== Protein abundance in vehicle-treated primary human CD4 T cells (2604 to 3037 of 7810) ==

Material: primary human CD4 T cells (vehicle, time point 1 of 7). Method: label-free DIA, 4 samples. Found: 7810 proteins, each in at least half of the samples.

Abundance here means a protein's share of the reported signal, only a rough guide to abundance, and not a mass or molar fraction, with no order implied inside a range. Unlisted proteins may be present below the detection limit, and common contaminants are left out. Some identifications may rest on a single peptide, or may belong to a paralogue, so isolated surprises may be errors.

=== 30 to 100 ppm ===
gene,protein
AAGAB,Alpha- and gamma-adaptin-binding protein p34
ABCD3,ATP-binding cassette sub-family D member 3
ABHD10,"Palmitoyl-protein thioesterase ABHD10, mitochondrial"
ABLIM1,Actin-binding LIM protein 1
ACACA,Acetyl-CoA carboxylase 1
ACAP2,"Arf-GAP with coiled-coil, ANK repeat and PH domain-containing protein 2"
ACBD3,Golgi resident protein GCP60
ACOT1,Acyl-coenzyme A thioesterase 1
ACSF3,"Malonate--CoA ligase ACSF3, mitochondrial"
ACSL5,Long-chain-fatty-acid--CoA ligase 5
ACTR10,Actin-related protein 10
ADA2,Adenosine deaminase 2
ADNP,Activity-dependent neuroprotector homeobox protein
ADO,2-aminoethanethiol dioxygenase
ADPGK,ADP-dependent glucokinase
AFG2A,ATPase family gene 2 protein homolog A
AGL,Glycogen debranching enzyme
AGO1,Protein argonaute-1
AGO2,Protein argonaute-2
AGPAT5,1-acyl-sn-glycerol-3-phosphate acyltransferase epsilon
AKNA,Microtubule organization protein AKNA
ALDH1B1,"Aldehyde dehydrogenase X, mitochondrial"
ALG2,"Alpha-1,3/1,6-mannosyltransferase ALG2"
ANAPC1,Anaphase-promoting complex subunit 1
ANAPC4,Anaphase-promoting complex subunit 4
ANKRD13A,Ankyrin repeat domain-containing protein 13A
ANKRD17,Ankyrin repeat domain-containing protein 17
AP1S1,AP-1 complex subunit sigma-1A
AP3D1,AP-3 complex subunit delta-1
APOBEC3F,DNA dC->dU-editing enzyme APOBEC-3F
APOBEC3G,DNA dC->dU-editing enzyme APOBEC-3G
APOBR,Apolipoprotein B receptor
APPL1,DCC-interacting protein 13-alpha
ARAF,Serine/threonine-protein kinase A-Raf
ARFGAP3,ADP-ribosylation factor GTPase-activating protein 3
ARHGEF18,Rho guanine nucleotide exchange factor 18
ARMCX3,Armadillo repeat-containing X-linked protein 3
ASAH1,Acid ceramidase
ASCC3,Activating signal cointegrator 1 complex subunit 3
ATAD2,ATPase family AAA domain-containing protein 2
ATP1B1,Sodium/potassium-transporting ATPase subunit beta-1
ATP5IF1,"ATPase inhibitor, mitochondrial"
ATP6V1F,V-type proton ATPase subunit F
AVEN,Cell death regulator Aven
BCAT2,"Branched-chain-amino-acid aminotransferase, mitochondrial"
BCCIP,BRCA2 and CDKN1A-interacting protein
BCKDHB,"2-oxoisovalerate dehydrogenase subunit beta, mitochondrial"
BCL7C,B-cell CLL/lymphoma 7 protein family member C
BNIP1,Vesicle transport protein SEC20
BOD1L1,Biorientation of chromosomes in cell division protein 1-like 1
BPGM,Bisphosphoglycerate mutase
BRD3,Bromodomain-containing protein 3
BRIX1,Ribosome biogenesis protein BRX1 homolog
BUD13,BUD13 homolog
C16orf54,Transmembrane protein C16orf54
C9orf78,Splicing factor C9orf78
CARD16,Caspase recruitment domain-containing protein 16
CARS2,"Probable cysteine--tRNA ligase, mitochondrial"
CASP10,Caspase-10
CASP7,Caspase-7
CBLB,E3 ubiquitin-protein ligase CBL-B
CCDC9,Coiled-coil domain-containing protein 9
CCDC97,Coiled-coil domain-containing protein 97
CCS,Copper chaperone for superoxide dismutase
CCZ1B/CCZ1,Vacuolar fusion protein CCZ1 homolog B
CDC23,Cell division cycle protein 23 homolog
CDC40,Pre-mRNA-processing factor 17
CDCA8,Borealin
CDIPT,CDP-diacylglycerol--inositol 3-phosphatidyltransferase
CDK5,Cyclin-dependent kinase 5
CDK9,Cyclin-dependent kinase 9
CDKAL1,Threonylcarbamoyladenosine tRNA methylthiotransferase
CDKN2AIP,CDKN2A-interacting protein
CDS2,Phosphatidate cytidylyltransferase 2
CEMIP2,Cell surface hyaluronidase CEMIP2
CERS2,Ceramide synthase 2
CERT1,Ceramide transfer protein
CHAF1A,Chromatin assembly factor 1 subunit A
CHKB,Choline/ethanolamine kinase
CHLSN,Protein cholesin
CHTF18,Chromosome transmission fidelity protein 18 homolog
CIAO2B,Cytosolic iron-sulfur assembly component 2B
CIB1,Calcium and integrin-binding protein 1
CLASP1,CLIP-associating protein 1
CLIP1,CAP-Gly domain-containing linker protein 1
CLPB,Mitochondrial disaggregase
CLPTM1,Putative lipid scramblase CLPTM1
CMC2,COX assembly mitochondrial protein 2 homolog
CNNM4,Metal transporter CNNM4
CNOT7,CCR4-NOT transcription complex subunit 7
COG2,Conserved oligomeric Golgi complex subunit 2
COG3,Conserved oligomeric Golgi complex subunit 3
COMMD4,COMM domain-containing protein 4
COPG2,Coatomer subunit gamma-2
CORO1B,Coronin-1B
CRIPT,Cysteine-rich PDZ-binding protein
CRTC2,CREB-regulated transcription coactivator 2
CRYBG1,Beta/gamma crystallin domain-containing protein 1
CSNK2B,Casein kinase II subunit beta
CTSZ,Cathepsin Z
CYBC1,Cytochrome b-245 chaperone 1
CYP51A1,Lanosterol 14-alpha demethylase
DCAF1,DDB1- and CUL4-associated factor 1
DCAF8,DDB1- and CUL4-associated factor 8
DDB2,DNA damage-binding protein 2
DDX20,Probable ATP-dependent RNA helicase DDX20
DDX3Y,ATP-dependent RNA helicase DDX3Y
DDX41,Probable ATP-dependent RNA helicase DDX41
DDX49,Probable ATP-dependent RNA helicase DDX49
DDX55,ATP-dependent RNA helicase DDX55
DENND2D,DENN domain-containing protein 2D
DENND4C,DENN domain-containing protein 4C
DFFA,DNA fragmentation factor subunit alpha
DHCR7,7-dehydrocholesterol reductase
DHX8,ATP-dependent RNA helicase DHX8
DIS3,Exosome complex exonuclease RRP44
DNAAF5,Dynein axonemal assembly factor 5
DNAJC2,DnaJ homolog subfamily C member 2
DOCK9,Dedicator of cytokinesis protein 9
DUSP23,Dual specificity protein phosphatase 23
DYNLRB1,Dynein light chain roadblock-type 1
ECI2,Enoyl-CoA delta isomerase 2
EDC3,Enhancer of mRNA-decapping protein 3
EEFSEC,Selenocysteine-specific elongation factor
EIF4EBP1,Eukaryotic translation initiation factor 4E-binding protein 1
EIF4G3,Eukaryotic translation initiation factor 4 gamma 3
ELOC,Elongin-C
ELP1,Elongator complex protein 1
ELP5,Elongator complex protein 5
ESF1,ESF1 homolog
ETFDH,"Electron transfer flavoprotein-ubiquinone oxidoreductase, mitochondrial"
EXOC3,Exocyst complex component 3
EXOC6B,Exocyst complex component 6B
EXOC8,Exocyst complex component 8
F11R,Junctional adhesion molecule A
FAM50B,Protein FAM50B
FANCD2,Fanconi anemia group D2 protein
FAR1,Fatty acyl-CoA reductase 1
FGD3,"FYVE, RhoGEF and PH domain-containing protein 3"
FLI1,Friend leukemia integration 1 transcription factor
FLYWCH2,FLYWCH family member 2
FRG2/FRG2B,Protein FRG2
FTSJ1,tRNA (cytidine(32)/guanosine(34)-2'-O)-methyltransferase
FXN,"Frataxin, mitochondrial"
GABARAPL2,Gamma-aminobutyric acid receptor-associated protein-like 2
GABPA,GA-binding protein alpha chain
GALE,UDP-glucose 4-epimerase
GATD3,"Glutamine amidotransferase-like class 1 domain-containing protein 3, mitochondrial"
GBF1,Golgi-specific brefeldin A-resistance guanine nucleotide exchange factor 1
GCLC,Glutamate--cysteine ligase catalytic subunit
GIMAP6,GTPase IMAP family member 6
GINS2,DNA replication complex GINS protein PSF2
GINS3,DNA replication complex GINS protein PSF3
GOLGA7,Golgin subfamily A member 7
GPALPP1,GPALPP motifs-containing protein 1
GPRIN3,G protein-regulated inducer of neurite outgrowth 3
GSK3B,Glycogen synthase kinase-3 beta
H6PD,GDH/6PGL endoplasmic bifunctional protein
HAGH,"Hydroxyacylglutathione hydrolase, mitochondrial"
HAUS4,HAUS augmin-like complex subunit 4
HDAC2,Histone deacetylase 2
HDAC8,Histone deacetylase 8
HDHD5,Haloacid dehalogenase-like hydrolase domain-containing 5
HEATR3,HEAT repeat-containing protein 3
HECTD3,E3 ubiquitin-protein ligase HECTD3
HELLS,Lymphoid-specific helicase
HIP1R,Huntingtin-interacting protein 1-related protein
HLA-DPB1,"HLA class II histocompatibility antigen, DP beta 1 chain"
HLA-DQA1,"HLA class II histocompatibility antigen, DQ alpha 1 chain"
HLA-DQB1,"HLA class II histocompatibility antigen, DQ beta 1 chain"
HLA-E,"HLA class I histocompatibility antigen, alpha chain E"
HMBS,Porphobilinogen deaminase
HMCES,Abasic site processing protein HMCES
HMGN2,Non-histone chromosomal protein HMG-17
HRAS,GTPase HRas
HSDL2,Hydroxysteroid dehydrogenase-like protein 2
HSPA6,Heat shock 70 kDa protein 6
HTATIP2,Protein HTATIP2
HYPK,Huntingtin-interacting protein K
IL18R1,Interleukin-18 receptor 1
IMP3,U3 small nucleolar ribonucleoprotein protein IMP3
IMPDH1,Inosine-5'-monophosphate dehydrogenase 1
INPP4B,Inositol polyphosphate 4-phosphatase type II
INTS1,Integrator complex subunit 1
IREB2,Iron-responsive element-binding protein 2
IRF2BP2,Interferon regulatory factor 2-binding protein 2
IRF9,Interferon regulatory factor 9
ITPR2,"Inositol 1,4,5-trisphosphate-gated calcium channel ITPR2"
IVNS1ABP,Influenza virus NS1A-binding protein
JMJD6,Bifunctional arginine demethylase and lysyl-hydroxylase JMJD6
KIAA1143,Uncharacterized protein KIAA1143
KIF15,Kinesin-like protein KIF15
KIF22,Kinesin-like protein KIF22
KIF3A,Kinesin-like protein KIF3A
KRI1,Protein KRI1 homolog
L2HGDH,"L-2-hydroxyglutarate dehydrogenase, mitochondrial"
LANCL2,LanC-like protein 2
LARP7,La-related protein 7
LARS2,"Leucine--tRNA ligase, mitochondrial"
LAS1L,Ribosomal biogenesis protein LAS1L
LBH,Protein LBH
LEF1,Lymphoid enhancer-binding factor 1
LEMD2,LEM domain-containing protein 2
LIAS,"Lipoyl synthase, mitochondrial"
LIMD1,LIM domain-containing protein 1
LRRC57,Leucine-rich repeat-containing protein 57
LRRC8C,Volume-regulated anion channel subunit LRRC8C
LXN,Latexin
LZIC,Protein LZIC
MAGT1,Dolichyl-diphosphooligosaccharide--protein glycosyltransferase subunit MAGT1
MAP4K2,Mitogen-activated protein kinase kinase kinase kinase 2
MAPRE2,Microtubule-associated protein RP/EB family member 2
MAX,Protein max
MBD3,Methyl-CpG-binding domain protein 3
MCCC1,"Methylcrotonoyl-CoA carboxylase subunit alpha, mitochondrial"
MDC1,Mediator of DNA damage checkpoint protein 1
MDN1,Midasin
MED21,Mediator of RNA polymerase II transcription subunit 21
MED23,Mediator of RNA polymerase II transcription subunit 23
MEN1,Menin
METAP2,Methionine aminopeptidase 2
MIER1,Mesoderm induction early response protein 1
MIS12,Protein MIS12 homolog
MIX23,Protein MIX23
MMS19,MMS19 nucleotide excision repair protein homolog
MOB3A,MOB kinase activator 3A
MPHOSPH8,M-phase phosphoprotein 8
MRGBP,MRG/MORF4L-binding protein
MRI1,Methylthioribose-1-phosphate isomerase
MRPL22,Large ribosomal subunit protein uL22m
MRPL23,Large ribosomal subunit protein uL23m
MRPL24,Large ribosomal subunit protein uL24m
MRPL43,Large ribosomal subunit protein mL43
MRPL9,Large ribosomal subunit protein bL9m
MRPS27,Small ribosomal subunit protein mS27
MRPS35,Small ribosomal subunit protein mS35
MSH3,DNA mismatch repair protein Msh3
MT-ND3,NADH-ubiquinone oxidoreductase chain 3
MT2A,Metallothionein-2
MTA1,Metastasis-associated protein MTA1
MTHFS,5-formyltetrahydrofolate cyclo-ligase
MTM1,Myotubularin
MTOR,Serine/threonine-protein kinase mTOR
MTX2,Metaxin-2
MYCBP2,E3 ubiquitin-protein ligase MYCBP2
MYO1C,Unconventional myosin-Ic
NAAA,N-acylethanolamine-hydrolyzing acid amidase
NCDN,Neurochondrin
NCF2,Neutrophil cytosol factor 2
NCLN,BOS complex subunit NCLN
NCOR1,Nuclear receptor corepressor 1
NCSTN,Nicastrin
NDE1,Nuclear distribution protein nudE homolog 1
NDRG3,Protein NDRG3
NDUFAF2,NADH dehydrogenase [ubiquinone] 1 alpha subcomplex assembly factor 2
NDUFB6,NADH dehydrogenase [ubiquinone] 1 beta subcomplex subunit 6
NEK7,Serine/threonine-protein kinase Nek7
NFATC3,"Nuclear factor of activated T-cells, cytoplasmic 3"
NFU1,"NFU1 iron-sulfur cluster scaffold homolog, mitochondrial"
NFYC,Nuclear transcription factor Y subunit gamma
NGDN,Neuroguidin
NIPSNAP3A,Protein NipSnap homolog 3A
NMT2,Glycylpeptide N-tetradecanoyltransferase 2
NOC2L,Nucleolar complex protein 2 homolog
NOC4L,Nucleolar complex protein 4 homolog
NOP14,Nucleolar protein 14
NRF1,Nuclear respiratory factor 1
NSMCE3,Non-structural maintenance of chromosomes element 3 homolog
NT5C,"5'(3')-deoxyribonucleotidase, cytosolic type"
NT5C2,Cytosolic purine 5'-nucleotidase
NUB1,NEDD8 ultimate buster 1
NUFIP2,FMR1-interacting protein NUFIP2
NXF1,Nuclear RNA export factor 1
OARD1,ADP-ribose glycohydrolase OARD1
OSBPL11,Oxysterol-binding protein-related protein 11
OSBPL3,Oxysterol-binding protein-related protein 3
PACSIN2,Protein kinase C and casein kinase substrate in neurons protein 2
PAG1,Phosphoprotein associated with glycosphingolipid-enriched microdomains 1
PAPSS1,Bifunctional 3'-phosphoadenosine 5'-phosphosulfate synthase 1
PCBP3,Poly(rC)-binding protein 3
PDE6D,"Retinal rod rhodopsin-sensitive cGMP 3',5'-cyclic phosphodiesterase subunit delta"
PDK1,"[Pyruvate dehydrogenase (acetyl-transferring)] kinase isozyme 1, mitochondrial"
PDK3,"[Pyruvate dehydrogenase (acetyl-transferring)] kinase isozyme 3, mitochondrial"
PDLIM7,PDZ and LIM domain protein 7
PELO,Protein pelota homolog
PEX14,Peroxisomal membrane protein PEX14
PGGT1B,Geranylgeranyl transferase type-1 subunit beta
PHACTR2,Phosphatase and actin regulator 2
PHAX,Phosphorylated adapter RNA export protein
PHF3,PHD finger protein 3
PHIP,PH-interacting protein
PI4KA,Phosphatidylinositol 4-kinase alpha
PIGS,GPI-anchor transamidase component PIGS
PIK3R1,Phosphatidylinositol 3-kinase regulatory subunit alpha
PLCB2,"1-phosphatidylinositol 4,5-bisphosphate phosphodiesterase beta-2"
PLEKHF1,Pleckstrin homology domain-containing family F member 1
PNPLA6,Patatin-like phospholipase domain-containing protein 6
POGZ,Pogo transposable element with ZNF domain
POLR2I,DNA-directed RNA polymerase II subunit RPB9
PPIL2,RING-type E3 ubiquitin-protein ligase PPIL2
PPIL3,Peptidyl-prolyl cis-trans isomerase-like 3
PPIL4,Peptidyl-prolyl cis-trans isomerase-like 4
PPM1B,Protein phosphatase 1B
PPP1R21,Protein phosphatase 1 regulatory subunit 21
PPP4R1,Serine/threonine-protein phosphatase 4 regulatory subunit 1
PRAF2,PRA1 family protein 2
PRIM1,DNA primase small subunit
PRKAA1,5'-AMP-activated protein kinase catalytic subunit alpha-1
PRRC2A,Protein PRRC2A
PSME3IP1,PSME3-interacting protein
PTPRE,Receptor-type tyrosine-protein phosphatase epsilon
PTPRJ,Receptor-type tyrosine-protein phosphatase eta
PTRH2,"Peptidyl-tRNA hydrolase 2, mitochondrial"
PURB,Transcriptional regulator protein Pur-beta
PYCR1,"Pyrroline-5-carboxylate reductase 1, mitochondrial"
RAB33A,Ras-related protein Rab-33A
RAB43,Ras-related protein Rab-43
RAB4B,Ras-related protein Rab-4B
RB1,Retinoblastoma-associated protein
RBBP9,Serine hydrolase RBBP9
RBM22,Pre-mRNA-splicing factor RBM22
RCN2,Reticulocalbin-2
RFLNB,Refilin-B
RFT1,Man(5)GlcNAc(2)-PP-dolichol translocation protein RFT1
RGS14,Regulator of G-protein signaling 14
RHOT1,Mitochondrial Rho GTPase 1
RIGI,Antiviral innate immune response receptor RIG-I
RIPK1,Receptor-interacting serine/threonine-protein kinase 1
RIPK3,Receptor-interacting serine/threonine-protein kinase 3
RMDN3,Regulator of microtubule dynamics protein 3
RPRD2,Regulation of nuclear pre-mRNA domain-containing protein 2
RRP15,RRP15-like protein
RRP8,Ribosomal RNA-processing protein 8
RRP9,U3 small nucleolar RNA-interacting protein 2
RTF2,Replication termination factor 2
RWDD1,RWD domain-containing protein 1
RWDD4,RWD domain-containing protein 4
SAMSN1,SAM domain-containing protein SAMSN-1
SAP30BP,SAP30-binding protein
SBNO1,Protein strawberry notch homolog 1
SCAMP2,Secretory carrier-associated membrane protein 2
SCLY,Selenocysteine lyase
SCYL2,SCY1-like protein 2
SDAD1,Protein SDA1 homolog
SEH1L,Nucleoporin SEH1
SELENOK,Selenoprotein K
SELPLG,P-selectin glycoprotein ligand 1
SERF2,Small EDRK-rich factor 2
SLAIN2,SLAIN motif-containing protein 2
SLC25A6,ADP/ATP translocase 3
SLC27A2,Long-chain fatty acid transport protein 2
SLC39A11,Zinc transporter ZIP11
SLC43A3,Equilibrative nucleobase transporter 1
SMPD4,Sphingomyelin phosphodiesterase 4
SNTB1,Beta-1-syntrophin
SNUPN,Snurportin-1
SORD,Sorbitol dehydrogenase
SOS1,Son of sevenless homolog 1
SPAG7,Sperm-associated antigen 7
SRA1,Steroid receptor RNA activator 1
SSBP3,Single-stranded DNA-binding protein 3
STAG2,Cohesin subunit SA-2
STAM,Signal transducing adapter molecule 1
STUB1,E3 ubiquitin-protein ligase CHIP
STX12,Syntaxin-12
STX4,Syntaxin-4
STX8,Syntaxin-8
SUGP1,SURP and G-patch domain-containing protein 1
SUPV3L1,"ATP-dependent RNA helicase SUPV3L1, mitochondrial"
SYAP1,Synapse-associated protein 1
SYNRG,Synergin gamma
SYTL1,Synaptotagmin-like protein 1
SZRD1,SUZ RNA-binding domain-containing
TBC1D1,TBC1 domain family member 1
TBC1D10B,TBC1 domain family member 10B
TBCC,Tubulin-specific chaperone C
TBL1XR1,F-box-like/WD repeat-containing protein TBL1XR1
TBL2,Transducin beta-like protein 2
TBRG4,FAST kinase domain-containing protein 4
THEMIS2,Protein THEMIS2
THOC5,THO complex subunit 5
TIMM13,Mitochondrial import inner membrane translocase subunit Tim13
TIMM8B,Mitochondrial import inner membrane translocase subunit Tim8 B
TIMM9,Mitochondrial import inner membrane translocase subunit Tim9
TMEM167A,Protein kish-A
TNIP1,TNFAIP3-interacting protein 1
TOLLIP,Toll-interacting protein
TP53BP1,TP53-binding protein 1
TPX2,Targeting protein for Xklp2
TRAC,T cell receptor alpha chain constant
TRAF1,TNF receptor-associated factor 1
TRIM26,Tripartite motif-containing protein 26
TRIM33,E3 ubiquitin-protein ligase TRIM33
TRRAP,Transformation/transcription domain-associated protein
TSG101,Tumor susceptibility gene 101 protein
TUBGCP3,Gamma-tubulin complex component 3
TXNL4A,Thioredoxin-like protein 4A
UBASH3A,Ubiquitin-associated and SH3 domain-containing protein A
UBE2C,Ubiquitin-conjugating enzyme E2 C
UBE2G1,Ubiquitin-conjugating enzyme E2 G1
UBE2Q1,Ubiquitin-conjugating enzyme E2 Q1
UBE3A,Ubiquitin-protein ligase E3A
UBE3C,Ubiquitin-protein ligase E3C
UBR5,E3 ubiquitin-protein ligase UBR5
URB2,Unhealthy ribosome biogenesis protein 2 homolog
USP24,Ubiquitin carboxyl-terminal hydrolase 24
USP8,Ubiquitin carboxyl-terminal hydrolase 8
UTP4,U3 small nucleolar RNA-associated protein 4 homolog
UXT,Protein UXT
VAPB,Vesicle-associated membrane protein-associated protein B/C
VCPIP1,Deubiquitinating protein VCPIP1
VIRMA,Protein virilizer homolog
VKORC1L1,Vitamin K epoxide reductase complex subunit 1-like protein 1
VPS11,Vacuolar protein sorting-associated protein 11 homolog
VPS16,Vacuolar protein sorting-associated protein 16 homolog
VPS45,Vacuolar protein sorting-associated protein 45
VPS51,Vacuolar protein sorting-associated protein 51 homolog
VRK3,Serine/threonine-protein kinase VRK3
WAPL,Wings apart-like protein homolog
WDFY1,WD repeat and FYVE domain-containing protein 1
WDR12,Ribosome biogenesis protein WDR12
WDR37,WD repeat-containing protein 37
WDR6,tRNA (34-2'-O)-methyltransferase regulator WDR6
WDR74,WD repeat-containing protein 74
XPO6,Exportin-6
XRCC4,DNA repair protein XRCC4
YARS2,"Tyrosine--tRNA ligase, mitochondrial"
YTHDC2,3'-5' RNA helicase YTHDC2
YTHDF2,YTH domain-containing family protein 2
YY1,Transcriptional repressor protein YY1
ZC3H18,Zinc finger CCCH domain-containing protein 18
ZMPSTE24,CAAX prenyl protease 1 homolog
ZNF512,Zinc finger protein 512
ZNF598,E3 ubiquitin-protein ligase ZNF598